Arabidopsis thaliana At5g10160 3-hydroxyacyl-[acyl-carrier-protein] dehydratase

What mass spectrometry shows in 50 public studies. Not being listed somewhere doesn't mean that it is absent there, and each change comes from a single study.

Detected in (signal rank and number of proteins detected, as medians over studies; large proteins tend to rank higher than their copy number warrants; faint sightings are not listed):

* root — no. 73 of 6600 (5 studies, 57 to 1100)
* seed — no. 160 of 1400 (3 studies, 96 to 200)
* shoot — no. 270 of 3700 (5 studies, 100 to 1100)
* leaf epidermis — no. 670 of 3700 (1 study)
* rosette — no. 910 of 3800 (3 studies, 560 to 2600)
* seedling — no. 980 of 3800 (15 studies, middle half 920 to 1500)
* cell suspension culture — no. 1100 of 4800 (1 study)
* seedling (Arabidopsis thaliana with Actinacidiphila bryophytorum) — no. 840 of 2400 (1 study)
* seedling (Arabidopsis thaliana with Actinacidiphila cocklensis) — no. 920 of 2400 (1 study)
* leaf — no. 1100 of 2800 (7 studies, 710 to 1600)
* whole plant — no. 1400 of 4600 (5 studies, 860 to 3000)
* cultured cells — no. 1500 of 5100 (2 studies, 740 to 2300)
* mature pollen — no. 2100 of 3700 (1 study)
* leaf epidermis (Arabidopsis thaliana with Fusarium graminearum) — no. 2400 of 3600 (1 study)

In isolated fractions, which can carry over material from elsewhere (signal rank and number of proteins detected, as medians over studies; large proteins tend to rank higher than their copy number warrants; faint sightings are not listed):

* seed, monosomes — no. 300 of 6300 (1 study)
* seed, polysomes — no. 310 of 5300 (1 study)
* shoot, thylakoids — no. 310 of 2600 (1 study)
* leaf, chloroplasts — no. 370 of 1400 (1 study)
* leaf, cell wall — no. 620 of 2300 (1 study)

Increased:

* cold (5 °C, 7 days) in the dark vs 20 °C at standard light, both with dexamethasone, in leaves of hydroponically grown Arabidopsis thaliana plants carrying dexamethasone-inducible HvCKX2 (DEX:CKX): 4.8x
* Cvi-0 vs Col-0, imbibed seeds, monosomal fraction, in seeds of Arabidopsis thaliana accession Cvi-0 vs seeds of Arabidopsis thaliana accession Col-0: 2.8x (n=3)
* Cvi-0 vs Col-0, imbibed seeds, polysomal fraction, in seeds of Arabidopsis thaliana accession Cvi-0 vs seeds of Arabidopsis thaliana accession Col-0: 4.8x (n=3)

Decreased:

* phosphate vs phosphate-starved, in Arabidopsis thaliana suspension cell cultures: 1.5x (n=4)
* 48 h vs 26 h after imbibition, in seeds of Arabidopsis thaliana Col-0: 2x (n=3)
* imbibed (48 h) vs after-ripened seeds, monosomal fraction, in seeds of Arabidopsis thaliana accession Col-0: 6.2x (n=3)
* imbibed (48 h) vs freshly harvested seeds, polysomal fraction, in seeds of Arabidopsis thaliana accession Col-0: 4x (n=3)

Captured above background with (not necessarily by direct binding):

* TPLATE-GFP pull-down vs Col-0 control, in anti-GFP pull-downs from 4-day-old Arabidopsis thaliana seedlings: quantified only in TPLATE-GFP (n=3)
* TML-GFP pull-down vs Col-0 control pull-down, in anti-GFP pull-downs from 5-day-old Arabidopsis thaliana seedlings: 5.7x (n=3)